## Triticum aestivum LOC123047305 – Calreticulin

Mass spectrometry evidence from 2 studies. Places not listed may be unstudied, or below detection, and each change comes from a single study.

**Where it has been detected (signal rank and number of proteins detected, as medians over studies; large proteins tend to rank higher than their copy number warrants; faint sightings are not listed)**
root: no. 78 of 6100 (1 study)
leaf: no. 440 of 4100 (1 study)

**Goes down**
drought (20% PEG-6000, 8 days) vs control [leaves of hydroponically grown wheat seedlings (cultivar Leningradskaya 6)]: 1.6x (n=3)